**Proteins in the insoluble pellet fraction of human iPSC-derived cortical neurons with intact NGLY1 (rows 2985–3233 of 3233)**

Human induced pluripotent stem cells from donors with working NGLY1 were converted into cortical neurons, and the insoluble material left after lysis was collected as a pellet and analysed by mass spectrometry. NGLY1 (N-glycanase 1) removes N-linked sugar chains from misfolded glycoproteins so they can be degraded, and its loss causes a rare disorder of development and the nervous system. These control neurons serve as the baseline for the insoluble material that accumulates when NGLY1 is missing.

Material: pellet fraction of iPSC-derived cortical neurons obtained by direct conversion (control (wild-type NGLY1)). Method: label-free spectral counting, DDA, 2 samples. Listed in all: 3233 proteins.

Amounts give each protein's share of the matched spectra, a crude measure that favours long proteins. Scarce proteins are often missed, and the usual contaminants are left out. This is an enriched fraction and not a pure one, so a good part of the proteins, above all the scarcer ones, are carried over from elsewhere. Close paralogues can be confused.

| rank | symbol | protein name | share (ppm) | known location |
| --- | --- | --- | --- | --- |
| 2985 | CELF3 | CUGBP Elav-like family member 3 | 35 | nucleus and cytoplasm |
| 2986 | PRKCG | Protein kinase C gamma type | 35 | cytoplasm and perinuclear region |
| 2987 | ANKRD13A | Ankyrin repeat domain-containing protein 13A | 35 | cell membrane and late endosome |
| 2988 | CHAMP1 | Chromosome alignment-maintaining phosphoprotein 1 | 35 | nucleus and chromosome |
| 2989 | GK/GK3 | Glycerol kinase | 35 | mitochondrion and nucleus |
| 2990 | ABRAXAS2 | BRISC complex subunit Abraxas 2 | 35 | cytoplasm and nucleus |
| 2991 | GDE1 | Glycerophosphodiester phosphodiesterase 1 | 35 | cell membrane and cytoplasmic vesicle membrane |
| 2992 | TAB1 | TGF-beta-activated kinase 1 and MAP3K7-binding protein 1 | 35 | cytoplasm and cytosol |
| 2993 | STRN | Striatin | 35 | cytoplasm and membrane |
| 2994 | IFIT5 | Interferon-induced protein with tetratricopeptide repeats 5 | 35 | cell projection and ruffle membrane |
| 2995 | TRAF2 | TNF receptor-associated factor 2 | 35 | cytoplasm |
| 2996 | AP1M1 | AP-1 complex subunit mu-1 | 35 | Golgi and cytoplasmic vesicle |
| 2997 | GOLGA3 | Golgin subfamily A member 3 | 35 | cytoplasm and Golgi |
| 2998 | CSTF1 | Cleavage stimulation factor subunit 1 | 35 | nucleus |
| 2999 | FOCAD | Focadhesin | 35 | cell junction and focal adhesion |
| 3000 | TLN1 | Talin-1 | 35 | cell projection and ruffle membrane |
| 3001 | FBXO30 | F-box only protein 30 | 35 |  |
| 3002 | CDK9 | Cyclin-dependent kinase 9 | 35 | nucleus and cytoplasm |
| 3003 | SEC61A2 | Protein transport protein Sec61 subunit alpha isoform 2 | 35 | endoplasmic reticulum |
| 3004 | HDGFL2 | Hepatoma-derived growth factor-related protein 2 | 35 | nucleus and cytoplasm |
| 3005 | SRSF12 | Serine/arginine-rich splicing factor 12 | 35 | nucleus |
| 3006 | ACTN1 | Alpha-actinin-1 | 35 | cytoplasm and cytoskeleton |
| 3007 | PIP4K2A | Phosphatidylinositol 5-phosphate 4-kinase type-2 alpha | 35 | cell membrane and nucleus |
| 3008 | ANXA4 | Annexin A4 | 34 | zymogen granule membrane |
| 3009 | WDR46 | WD repeat-containing protein 46 | 34 | nucleus and nucleolus |
| 3010 | CTDP1 | RNA polymerase II subunit A C-terminal domain phosphatase | 34 | nucleus and cytoplasm |
| 3011 | NOL10 | Nucleolar protein 10 | 34 | nucleus and nucleolus |
| 3012 | GULP1 | PTB domain-containing engulfment adapter protein 1 | 34 | cytoplasm |
| 3013 | CWC22 | Pre-mRNA-splicing factor CWC22 homolog | 34 | nucleus |
| 3014 | HPF1 | Histone PARylation factor 1 | 34 | chromosome and nucleus |
| 3015 | MRPL18 | Large ribosomal subunit protein uL18m | 34 | mitochondrion |
| 3016 | HELLS | Lymphoid-specific helicase | 34 | nucleus |
| 3017 | RNF14 | E3 ubiquitin-protein ligase RNF14 | 34 | cytoplasm and nucleus |
| 3018 | PARN | Poly(A)-specific ribonuclease PARN | 34 | nucleus and cytoplasm |
| 3019 | SUSD2 | Sushi domain-containing protein 2 | 34 | cell membrane |
| 3020 | GSTT2/GSTT2B | Glutathione S-transferase theta-2 | 34 | cytoplasm and cytosol |
| 3021 | RAB4A | Ras-related protein Rab-4A | 34 | membrane and cytoplasm |
| 3022 | EBNA1BP2 | Probable rRNA-processing protein EBP2 | 34 | nucleus and nucleolus |
| 3023 | PSMA3 | Proteasome subunit alpha type-3 | 34 | cytoplasm and nucleus |
| 3024 | RFC4 | Replication factor C subunit 4 | 34 | nucleus |
| 3025 | SNCA | Alpha-synuclein | 34 | cytoplasm and membrane |
| 3026 | SMARCD2 | SWI/SNF-related matrix-associated actin-dependent regulator of chromatin subfamily D member 2 | 34 | nucleus |
| 3027 | RBM26 | RNA-binding protein 26 | 34 |  |
| 3028 | NOLC1 | Nucleolar and coiled-body phosphoprotein 1 | 34 | nucleus and nucleolus |
| 3029 | PLOD3 | Multifunctional procollagen lysine hydroxylase and glycosyltransferase LH3 | 34 | rough endoplasmic reticulum and endoplasmic reticulum |
| 3030 | HAT1 | Histone acetyltransferase type B catalytic subunit | 34 | nucleus and mitochondrion |
| 3031 | ARGLU1 | Arginine and glutamate-rich protein 1 | 34 | nucleus and chromosome |
| 3032 | PWP1 | Periodic tryptophan protein 1 homolog | 34 | nucleus and nucleolus |
| 3033 | SNX5 | Sorting nexin-5 | 34 | endosome and early endosome |
| 3034 | TMX2 | Thioredoxin-related transmembrane protein 2 | 34 | endoplasmic reticulum and mitochondrion |
| 3035 | LAMP1 | Lysosome-associated membrane glycoprotein 1 | 34 | lysosome and endosome membrane |
| 3036 | SEH1L | Nucleoporin SEH1 | 34 | chromosome and centromere |
| 3037 | PUS7 | Pseudouridylate synthase 7 homolog | 34 | nucleus |
| 3038 | INTS3 | Integrator complex subunit 3 | 34 | nucleus and cytoplasm |
| 3039 | TRIP12 | E3 ubiquitin-protein ligase TRIP12 | 34 | nucleus and nucleoplasm |
| 3040 | COASY | Bifunctional coenzyme A synthase | 34 | cytoplasm and mitochondrion |
| 3041 | TRAPPC11 | Trafficking protein particle complex subunit 11 | 34 | Golgi |
| 3042 | MFGE8 | Lactadherin | 34 | membrane and secreted |
| 3043 | DDX31 | ATP-dependent DNA helicase DDX31 | 34 | nucleus and nucleolus |
| 3044 | MLH1 | DNA mismatch repair protein Mlh1 | 34 | nucleus and chromosome |
| 3045 | PSMA1 | Proteasome subunit alpha type-1 | 34 | cytoplasm and nucleus |
| 3046 | RRBP1 | Ribosome-binding protein 1 | 34 | endoplasmic reticulum |
| 3047 | BCL2L13 | Bcl-2-like protein 13 | 34 | mitochondrion and nucleus |
| 3048 | IDE | Insulin-degrading enzyme | 34 | cytoplasm and cytosol |
| 3049 | BMP1 | Bone morphogenetic protein 1 | 34 | Golgi and secreted |
| 3050 | VCAN | Versican core protein | 34 | secreted and extracellular space |
| 3051 | DAGLB | Diacylglycerol lipase-beta | 34 | cell membrane |
| 3052 | CDC123 | Translation initiation factor eIF2 assembly protein | 34 | cytoplasm |
| 3053 | CBFB | Core-binding factor subunit beta | 34 | nucleus |
| 3054 | WFS1 | Wolframin | 34 | endoplasmic reticulum and cytoplasmic vesicle |
| 3055 | NT5C | 5'(3')-deoxyribonucleotidase, cytosolic type | 34 | cytoplasm |
| 3056 | UBASH3B | Ubiquitin-associated and SH3 domain-containing protein B | 34 | cytoplasm and nucleus |
| 3057 | DEGS1 | Sphingolipid delta(4)-desaturase DES1 | 34 | mitochondrion and endoplasmic reticulum |
| 3058 | RABL2A/RABL2B | Rab-like protein 2A | 27 |  |
| 3059 | KCMF1 | E3 ubiquitin-protein ligase KCMF1 | 27 | cytoplasm and late endosome |
| 3060 | PICK1 | PRKCA-binding protein | 27 | cytoplasm and perinuclear region |
| 3061 | ADAP1 | Arf-GAP with dual PH domain-containing protein 1 | 27 | nucleus and cytoplasm |
| 3062 | VIPAS39 | Spermatogenesis-defective protein 39 homolog | 27 | cytoplasm and cytoplasmic vesicle |
| 3063 | ATP9A | Probable phospholipid-transporting ATPase IIA | 27 | early endosome membrane and recycling endosome membrane |
| 3064 | CSNK1G1 | Casein kinase I isoform gamma-1 | 27 | cytoplasm |
| 3065 | WDR26 | WD repeat-containing protein 26 | 27 | cytoplasm and nucleus |
| 3066 | UNK | RING finger protein unkempt homolog | 27 | cytoplasm |
| 3067 | MRPL20 | Large ribosomal subunit protein bL20m | 27 | mitochondrion |
| 3068 | MICU1 | Calcium uptake protein 1, mitochondrial | 27 | mitochondrion |
| 3069 | SH2D3C | SH2 domain-containing protein 3C | 27 | cytoplasm and cell membrane |
| 3070 | SNAPIN | SNARE-associated protein Snapin | 27 | membrane and cytoplasm |
| 3071 | STX12 | Syntaxin-12 | 27 | endosome membrane and Golgi |
| 3072 | FIG4 | Polyphosphoinositide phosphatase | 27 | endosome membrane |
| 3073 | FGFBP3 | Fibroblast growth factor-binding protein 3 | 27 | secreted |
| 3074 | CRYZL1 | Quinone oxidoreductase-like protein 1 | 27 | early endosome |
| 3075 | HMGN1 | Non-histone chromosomal protein HMG-14 | 27 | nucleus and cytoplasm |
| 3076 | CLCN4 | H(+)/Cl(-) exchange transporter 4 | 27 | early endosome membrane and late endosome membrane |
| 3077 | ROMO1 | Reactive oxygen species modulator 1 | 27 | mitochondrion |
| 3078 | USP46 | Ubiquitin carboxyl-terminal hydrolase 46 | 27 | cytoplasm |
| 3079 | KGD4 | Alpha-ketoglutarate dehydrogenase component 4 | 27 | mitochondrion |
| 3080 | FOXK1 | Forkhead box protein K1 | 27 | nucleus and cytoplasm |
| 3081 | LIPE | Hormone-sensitive lipase | 27 | cell membrane and membrane |
| 3082 | LCLAT1 | Lysocardiolipin acyltransferase 1 | 27 | endoplasmic reticulum |
| 3083 | GNG3 | Guanine nucleotide-binding protein G(I)/G(S)/G(O) subunit gamma-3 | 27 | cell membrane |
| 3084 | SIPA1L2 | Signal-induced proliferation-associated 1-like protein 2 | 27 |  |
| 3085 | NDUFAF1 | Complex I intermediate-associated protein 30, mitochondrial | 27 | mitochondrion |
| 3086 | DGKI | Diacylglycerol kinase iota | 27 | cell projection and axon |
| 3087 | PPP6R3 | Serine/threonine-protein phosphatase 6 regulatory subunit 3 | 27 | cytoplasm and nucleus |
| 3088 | GPRIN1 | G protein-regulated inducer of neurite outgrowth 1 | 27 | cell membrane and cell projection |
| 3089 | NECAB2 | N-terminal EF-hand calcium-binding protein 2 | 27 | cytoplasm and cell projection |
| 3090 | C2CD5 | C2 domain-containing protein 5 | 27 | cytoplasmic vesicle membrane and cytoplasm |
| 3091 | RALBP1 | RalA-binding protein 1 | 27 | cell membrane and cytoplasm |
| 3092 | DNAJB2 | DnaJ homolog subfamily B member 2 | 27 | cytoplasm and nucleus |
| 3093 | VPS33A | Vacuolar protein sorting-associated protein 33A | 27 | cytoplasmic vesicle and late endosome membrane |
| 3094 | STX18 | Syntaxin-18 | 27 | endoplasmic reticulum and Golgi |
| 3095 | HIP1R | Huntingtin-interacting protein 1-related protein | 27 | cytoplasm and perinuclear region |
| 3096 | ANKRD28 | Serine/threonine-protein phosphatase 6 regulatory ankyrin repeat subunit A | 27 | nucleus and nucleoplasm |
| 3097 | BRSK1 | Serine/threonine-protein kinase BRSK1 | 27 | cytoplasm and nucleus |
| 3098 | THUMPD1 | THUMP domain-containing protein 1 | 27 |  |
| 3099 | GNE | Bifunctional UDP-N-acetylglucosamine 2-epimerase/N-acetylmannosamine kinase | 27 | cytoplasm and cytosol |
| 3100 | DACH1 | Dachshund homolog 1 | 27 | nucleus |
| 3101 | HOOK3 | Protein Hook homolog 3 | 27 | cytoplasm and cytoskeleton |
| 3102 | DIS3L2 | DIS3-like exonuclease 2 | 27 | cytoplasm and p-body |
| 3103 | DYNC1I1 | Cytoplasmic dynein 1 intermediate chain 1 | 27 | cytoplasm and chromosome |
| 3104 | CAMK4 | Calcium/calmodulin-dependent protein kinase type IV | 27 | cytoplasm and nucleus |
| 3105 | EI24 | Etoposide-induced protein 2.4 homolog | 27 | nucleus and cytoplasm |
| 3106 | UBTD2 | Ubiquitin domain-containing protein 2 | 27 | cytoplasm |
| 3107 | FIBP | Acidic fibroblast growth factor intracellular-binding protein | 27 | nucleus and endomembrane system |
| 3108 | SKP1 | S-phase kinase-associated protein 1 | 27 |  |
| 3109 | CCDC22 | Coiled-coil domain-containing protein 22 | 27 | endosome and cytoplasm |
| 3110 | DCPS | m7GpppX diphosphatase | 27 | cytoplasm and nucleus |
| 3111 | POLB | DNA polymerase beta | 27 | nucleus and cytoplasm |
| 3112 | SNF8 | Vacuolar-sorting protein SNF8 | 27 | cytoplasm and endosome membrane |
| 3113 | UBE2E2 | Ubiquitin-conjugating enzyme E2 E2 | 27 |  |
| 3114 | HEATR5B | HEAT repeat-containing protein 5B | 27 | cytoplasm and perinuclear region |
| 3115 | PSAP | Prosaposin | 27 | lysosome and secreted |
| 3116 | CLCN3 | H(+)/Cl(-) exchange transporter 3 | 27 | early endosome membrane and late endosome membrane |
| 3117 | SCML2 | Sex comb on midleg-like protein 2 | 27 | nucleus |
| 3118 | SETMAR | Histone-lysine N-methyltransferase SETMAR | 27 | nucleus and chromosome |
| 3119 | VARS2 | Valine--tRNA ligase, mitochondrial | 27 | mitochondrion |
| 3120 | SYT5 | Synaptotagmin-5 | 27 | cytoplasmic vesicle and secretory vesicle |
| 3121 | PPP3CC | Serine/threonine-protein phosphatase 2B catalytic subunit gamma isoform | 27 | mitochondrion |
| 3122 | ATP2A1 | Sarcoplasmic/endoplasmic reticulum calcium ATPase 1 | 27 | endoplasmic reticulum and sarcoplasmic reticulum membrane |
| 3123 | EHD3 | EH domain-containing protein 3 | 27 | recycling endosome membrane and cell membrane |
| 3124 | RBMXL1 | RNA binding motif protein, X-linked-like-1 | 27 | nucleus |
| 3125 | CDC42BPA | Serine/threonine-protein kinase MRCK alpha | 27 | cytoplasm and cell projection |
| 3126 | HDGF | Hepatoma-derived growth factor | 27 | nucleus and cytoplasm |
| 3127 | AMPH | Amphiphysin | 27 | cytoplasmic vesicle and secretory vesicle |
| 3128 | USP4 | Ubiquitin carboxyl-terminal hydrolase 4 | 27 | cytoplasm and nucleus |
| 3129 | DPYS | Dihydropyrimidinase | 27 |  |
| 3130 | AHCYL2 | Adenosylhomocysteinase 3 | 26 | cytoplasm and microsome |
| 3131 | CACNB1 | Voltage-dependent L-type calcium channel subunit beta-1 | 26 | cell membrane and sarcolemma |
| 3132 | CBX1 | Chromobox protein homolog 1 | 26 | nucleus |
| 3133 | FAM98A | Protein FAM98A | 26 |  |
| 3134 | RAB39A | Ras-related protein Rab-39A | 26 | cell membrane and cytoplasmic vesicle |
| 3135 | PPIH | Peptidyl-prolyl cis-trans isomerase H | 26 | nucleus and cytoplasm |
| 3136 | CDK16 | Cyclin-dependent kinase 16 | 26 | cytoplasm and cytoplasmic vesicle |
| 3137 | SRSF8 | Serine/arginine-rich splicing factor 8 | 26 | nucleus |
| 3138 | MAP2K3 | Dual specificity mitogen-activated protein kinase kinase 3 | 26 |  |
| 3139 | STRN3 | Striatin-3 | 26 | cytoplasm and membrane |
| 3140 | PCBP3 | Poly(rC)-binding protein 3 | 26 | cytoplasm |
| 3141 | NME6 | Nucleoside diphosphate kinase 6 | 26 |  |
| 3142 | ICMT | Protein-S-isoprenylcysteine O-methyltransferase | 26 | endoplasmic reticulum |
| 3143 | MAD1L1 | Mitotic spindle assembly checkpoint protein MAD1 | 26 | nucleus and chromosome |
| 3144 | NQO2 | Ribosyldihydronicotinamide dehydrogenase [quinone] | 26 | cytoplasm |
| 3145 | SLC39A14 | Metal cation symporter ZIP14 | 26 | cell membrane and apical cell membrane |
| 3146 | NCAPH | Condensin complex subunit 2 | 26 | nucleus and cytoplasm |
| 3147 | CLINT1 | Clathrin interactor 1 | 26 | cytoplasm and perinuclear region |
| 3148 | TAP2 | Antigen peptide transporter 2 | 26 | endoplasmic reticulum |
| 3149 | SELENOT | Thioredoxin reductase-like selenoprotein T | 26 | endoplasmic reticulum |
| 3150 | CNBP | CCHC-type zinc finger nucleic acid binding protein | 26 | nucleus and cytoplasm |
| 3151 | TYMS | Thymidylate synthase | 26 | nucleus and cytoplasm |
| 3152 | ABCD1 | ATP-binding cassette sub-family D member 1 | 26 | peroxisome and mitochondrion |
| 3153 | TRIM27 | Zinc finger protein RFP | 26 | nucleus and cytoplasm |
| 3154 | DFFB | DNA fragmentation factor subunit beta | 26 | cytoplasm and nucleus |
| 3155 | PRSS56 | Serine protease 56 | 26 |  |
| 3156 | LY6H | Lymphocyte antigen 6H | 26 | cell membrane |
| 3157 | DIRAS1 | GTP-binding protein Di-Ras1 | 26 | cell membrane |
| 3158 | SIRT1 | NAD-dependent protein deacetylase sirtuin-1 | 26 | nucleus and pml body |
| 3159 | RARS2 | Probable arginine--tRNA ligase, mitochondrial | 26 | mitochondrion |
| 3160 | IER3IP1 | Immediate early response 3-interacting protein 1 | 26 | endoplasmic reticulum |
| 3161 | PPAN | Suppressor of SWI4 1 homolog | 26 | nucleus and nucleolus |
| 3162 | NSUN5 | 28S rRNA (cytosine-C(5))-methyltransferase | 26 | nucleus and nucleolus |
| 3163 | NUBPL | Iron-sulfur cluster transfer protein NUBPL | 26 | mitochondrion |
| 3164 | KIFC1 | Kinesin-like protein KIFC1 | 26 | nucleus and cytoplasm |
| 3165 | DNAAF5 | Dynein axonemal assembly factor 5 | 26 | cytoplasm and dynein axonemal particle |
| 3166 | HIGD2A | HIG1 domain family member 2A, mitochondrial | 26 | mitochondrion |
| 3167 | LSM14B | Protein LSM14 homolog B | 26 | cytoplasm and cytoplasmic ribonucleoprotein granule |
| 3168 | CHD1L | Chromodomain-helicase-DNA-binding protein 1-like | 26 | nucleus and chromosome |
| 3169 | ALYREF | THO complex subunit 4 | 26 | nucleus and cytoplasm |
| 3170 | ZNF768 | Zinc finger protein 768 | 26 | nucleus and chromosome |
| 3171 | CCDC134 | Coiled-coil domain-containing protein 134 | 26 | endoplasmic reticulum and secreted |
| 3172 | NEGR1 | Neuronal growth regulator 1 | 26 | cell membrane |
| 3173 | UTP3 | Something about silencing protein 10 | 26 | nucleus and nucleolus |
| 3174 | SALL2 | Sal-like protein 2 | 26 | nucleus |
| 3175 | MEPCE | 7SK snRNA methylphosphate capping enzyme | 26 | nucleus |
| 3176 | FANCI | Fanconi anemia group I protein | 26 | nucleus and cytoplasm |
| 3177 | NLE1 | Notchless protein homolog 1 | 26 | nucleus and nucleolus |
| 3178 | NDUFB11 | NADH dehydrogenase [ubiquinone] 1 beta subcomplex subunit 11, mitochondrial | 26 | mitochondrion |
| 3179 | POGLUT2 | Protein O-glucosyltransferase 2 | 26 | endoplasmic reticulum |
| 3180 | UTF1 | Undifferentiated embryonic cell transcription factor 1 | 26 | nucleus |
| 3181 | USP22 | Ubiquitin carboxyl-terminal hydrolase 22 | 26 | nucleus and cytoplasm |
| 3182 | SCAMP2 | Secretory carrier-associated membrane protein 2 | 26 | Golgi and recycling endosome membrane |
| 3183 | LEMD3 | Inner nuclear membrane protein Man1 | 26 | nucleus |
| 3184 | TMED3 | Transmembrane emp24 domain-containing protein 3 | 26 | endoplasmic reticulum and Golgi |
| 3185 | TBCC | Tubulin-specific chaperone C | 26 | cytoplasm |
| 3186 | GYG2 | Glycogenin-2 | 26 | cytoplasm and nucleus |
| 3187 | GAPDHS | Glyceraldehyde-3-phosphate dehydrogenase, testis-specific | 26 | cytoplasm |
| 3188 | CCNB1 | G2/mitotic-specific cyclin-B1 | 26 | cytoplasm and nucleus |
| 3189 | QRSL1 | Glutamyl-tRNA(Gln) amidotransferase subunit A, mitochondrial | 26 | mitochondrion |
| 3190 | APLP2 | Amyloid beta precursor like protein 2 | 26 | cell membrane and nucleus |
| 3191 | PRORP | Mitochondrial ribonuclease P catalytic subunit | 26 | mitochondrion |
| 3192 | PLS3 | Plastin-3 | 26 | cytoplasm |
| 3193 | NRXN2 | Neurexin-2 | 26 | presynaptic cell membrane |
| 3194 | FABP3 | Fatty acid-binding protein, heart | 26 | cytoplasm |
| 3195 | MT-ND4 | NADH-ubiquinone oxidoreductase chain 4 | 26 | mitochondrion |
| 3196 | UTP6 | U3 small nucleolar RNA-associated protein 6 homolog | 26 | nucleus and nucleolus |
| 3197 | NCAM2 | Neural cell adhesion molecule 2 | 26 | cell membrane |
| 3198 | LMAN2L | VIP36-like protein | 26 | endoplasmic reticulum and Golgi |
| 3199 | TRIP13 | Pachytene checkpoint protein 2 homolog | 26 |  |
| 3200 | RIOX1 | Ribosomal oxygenase 1 | 26 | nucleus and nucleolus |
| 3201 | NIPBL | Nipped-B-like protein | 26 | nucleus and chromosome |
| 3202 | DHRS13 | Dehydrogenase/reductase SDR family member 13 | 26 | secreted |
| 3203 | IPO8 | Importin-8 | 26 | cytoplasm and nucleus |
| 3204 | AACS | Acetoacetyl-CoA synthetase | 26 | cytoplasm and cytosol |
| 3205 | NUDCD3 | NudC domain-containing protein 3 | 26 |  |
| 3206 | NCAPG | Condensin complex subunit 3 | 26 | nucleus and cytoplasm |
| 3207 | ORC5 | Origin recognition complex subunit 5 | 26 | nucleus and chromosome |
| 3208 | PPP1R9B | Neurabin-2 | 26 | cytoplasm and cytoskeleton |
| 3209 | CRTAP | Cartilage-associated protein | 26 | secreted and extracellular space |
| 3210 | STXBP3 | Syntaxin-binding protein 3 | 26 | cytoplasm and cytosol |
| 3211 | CHUK | Inhibitor of nuclear factor kappa-B kinase subunit alpha | 26 | cytoplasm and nucleus |
| 3212 | POLR1A | DNA-directed RNA polymerase I subunit RPA1 | 26 | nucleus and nucleolus |
| 3213 | HEXB | Beta-hexosaminidase subunit beta | 26 | lysosome and cytoplasmic vesicle |
| 3214 | ARIH1 | E3 ubiquitin-protein ligase ARIH1 | 26 | cytoplasm and nucleus |
| 3215 | DCTN6 | Dynactin subunit 6 | 26 | cytoplasm and cytoskeleton |
| 3216 | RPL22L1 | Ribosomal protein eL22-like | 26 |  |
| 3217 | STXBP2 | Syntaxin-binding protein 2 | 26 |  |
| 3218 | WDHD1 | WD repeat and HMG-box DNA-binding protein 1 | 26 | nucleus and nucleoplasm |
| 3219 | PPP6R1 | Serine/threonine-protein phosphatase 6 regulatory subunit 1 | 26 | cytoplasm |
| 3220 | PTGFRN | Prostaglandin F2 receptor negative regulator | 26 | endoplasmic reticulum and Golgi |
| 3221 | PNO1 | RNA-binding protein PNO1 | 26 | nucleus and nucleolus |
| 3222 | OSBPL3 | Oxysterol-binding protein-related protein 3 | 26 | endoplasmic reticulum and cytoplasm |
| 3223 | SF3B5 | Splicing factor 3B subunit 5 | 26 | nucleus |
| 3224 | PDCD10 | Programmed cell death protein 10 | 26 | cytoplasm and Golgi |
| 3225 | ADO | 2-aminoethanethiol dioxygenase | 26 |  |
| 3226 | RPTOR | Regulatory-associated protein of mTOR | 26 | lysosome and cytoplasm |
| 3227 | WDR75 | WD repeat-containing protein 75 | 26 | nucleus and nucleolus |
| 3228 | MCAT | Malonyl-CoA-acyl carrier protein transacylase, mitochondrial | 26 | mitochondrion |
| 3229 | ARMC8 | Armadillo repeat-containing protein 8 | 26 | nucleus and cytoplasm |
| 3230 | TOR1AIP1 | Torsin-1A-interacting protein 1 | 26 | nucleus |
| 3231 | RFC1 | Replication factor C subunit 1 | 26 | nucleus |
| 3232 | ACP2 | Lysosomal acid phosphatase | 26 | lysosome |
| 3233 | PXDN | Peroxidasin homolog | 26 | secreted and extracellular space |